**NP_001124205.1 (adenylosuccinate lyase), Sus scrofa**

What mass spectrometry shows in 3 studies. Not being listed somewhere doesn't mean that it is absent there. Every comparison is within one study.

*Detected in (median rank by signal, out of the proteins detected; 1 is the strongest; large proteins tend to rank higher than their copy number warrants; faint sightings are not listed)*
• triceps brachii muscle  rank 370 of 950 (1 study)
• biceps femoris muscle  rank 440 of 910 (1 study)
• skeletal muscle (thigh)  rank 650 of 1700 (1 study)
• skeletal muscle (upper arm)  rank 660 of 1600 (1 study)
• skeletal muscle  rank 710 of 1800 (2 studies, 660 to 760)
• muscle satellite cells  rank 1800 of 2700 (1 study)

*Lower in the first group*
• DMD exon 52 deletion vs wild type, younger than 1 week [skeletal muscle of domestic pigs]: 2.3x (n=4)
• DMD exon 52 deletion vs wild type, 4 months old [skeletal muscle of domestic pigs]: 1.7x (n=4)